**Neurospora crassa NCU03039 (Splicing factor U2AF subunit)**

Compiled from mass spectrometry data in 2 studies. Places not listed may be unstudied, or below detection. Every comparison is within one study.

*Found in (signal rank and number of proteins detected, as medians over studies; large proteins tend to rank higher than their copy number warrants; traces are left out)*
* conidia: rank 1100 of 3600 (1 study)
* mycelium: rank 1600 of 3600 (1 study)
* cultured cells: rank 1700 of 3600 (1 study)